## C34C12.8 GrpE protein homolog, mitochondrial in Caenorhabditis elegans [Q18421]

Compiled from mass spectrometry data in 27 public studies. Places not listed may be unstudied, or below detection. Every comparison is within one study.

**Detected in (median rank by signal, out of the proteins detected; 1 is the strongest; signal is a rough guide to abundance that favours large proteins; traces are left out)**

• L4 larva; #510 of 3800 (2 studies, 320 to 690)
• whole body; #700 of 5100 (7 studies, 380 to 1300)
• whole animal; #690 of 4700 (4 studies, 500 to 1400)
• larva; #720 of 3300 (1 study)
• whole organism; #870 of 4100 (6 studies, 410 to 1500)
• adult worm; #680 of 2100 (1 study)
• gonad; #780 of 2500 (1 study)
• gravid adult; #910 of 3400 (1 study)
• intestine; #730 of 2100 (1 study)
• dauer larva; #1100 of 3100 (1 study)
• young adult; #2300 of 4900 (3 studies, 280 to 2300)

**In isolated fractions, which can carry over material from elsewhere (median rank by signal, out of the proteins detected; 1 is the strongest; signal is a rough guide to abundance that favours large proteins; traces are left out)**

• L4 larva, mitochondria; #930 of 5900 (1 study)
• whole-animal lysate, soluble fraction; #1100 of 4000 (1 study)

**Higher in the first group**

• whole daf-2(e1370) mutant Caenorhabditis elegans larvae; L3 larvae (exiting dauer) vs dauer larvae: 2.4x (n=3)
• insoluble fraction of lysate from non-synchronized hsp-17 deletion Caenorhabditis elegans heated at 37 °C; added Sip1 vs no added chaperone: 2.5x (n=4)
• whole adult C. elegans worms; daf-2(e1370) vs wild type, both at day 15 of adulthood: 1.9x (n=4)

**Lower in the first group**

• single whole adult Caenorhabditis elegans worms; adult day 10 vs adult day 1: 2.1x (n=10)
• single whole adult Caenorhabditis elegans worms; adult day 5 vs adult day 1: 2.3x (n=11)
• single whole aged Caenorhabditis elegans worms; mobility class C vs mobility class B: 1.5x (n=10)
• insoluble protein aggregates from Caenorhabditis elegans; day 6 vs day 0, wild type: 3x (n=3)
• whole Caenorhabditis elegans worms; ufd-3 mutant vs wild type: 1.6x (n=3)
• whole adult C. elegans worms; day 15 vs day 1 of adulthood, wild type: 3.2x (n=4)
• whole adult Caenorhabditis elegans worms fed E. coli HT115; adult day 12 vs adult day 2, both control RNAi: 1.7x (n=5)

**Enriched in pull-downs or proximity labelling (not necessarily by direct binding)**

• antiserum co-immunoprecipitations from lysate of mixed-stage Caenorhabditis elegans worms; Sip1 pull-down vs pre-immune serum control, at 37 °C: quantified only in Sip1 37 °C (n=3)
• antiserum co-immunoprecipitations from lysate of mixed-stage Caenorhabditis elegans worms; Hsp16.2 pull-down vs pre-immune serum control, at 37 °C: quantified only in Hsp16.2 37 °C (n=3)

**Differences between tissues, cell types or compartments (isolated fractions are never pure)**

• Caenorhabditis elegans; gonad vs intestine, tissue pooled from five worms: 1.7x lower (n=4)
• Caenorhabditis elegans; gonad vs intestine: 1.8x lower (n=3)